Targeted polar metabolites and lipids in DMSO-treated mouse RAW macrophage cells

Cells of the RAW mouse macrophage cell line were given DMSO as a vehicle control, with a medium change after 30 minutes and a further 7 hours in culture, then washed and quenched in liquid nitrogen. Their extracts were measured by hydrophilic interaction chromatography with mass spectrometry in negative ion mode. Each metabolite was quantified relative to an internal standard.

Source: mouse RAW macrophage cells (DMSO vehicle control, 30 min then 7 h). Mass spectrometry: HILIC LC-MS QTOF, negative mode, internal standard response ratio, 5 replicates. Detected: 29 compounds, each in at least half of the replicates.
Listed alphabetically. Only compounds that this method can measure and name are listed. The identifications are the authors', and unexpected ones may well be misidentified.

• Arginine
• Aspartic acid
• CMP
• GDP
• Glutamic acid
• Glutamine
• Glutathione
• Glutathione disulfide
• GMP
• IMP
• Inosine
• Isoleucine
• Oleic acid
• Palmitic acid
• PC 34:2
• Phenylalanine
• Phosphocreatine
• Phosphoserine
• PI 38:4
• Proline
• Stearic acid
• Taurine
• Tyrosine
• UDP
• UDP-glucose
• UDP-glucuronic acid
• UDP-N-acetylglucosamine
• UMP
• Valine

This is a targeted panel rather than a broad survey. It covers amino acids, purine and pyrimidine nucleotides, UDP-sugars, glutathione in reduced and oxidized form, free fatty acids and two phospholipid species.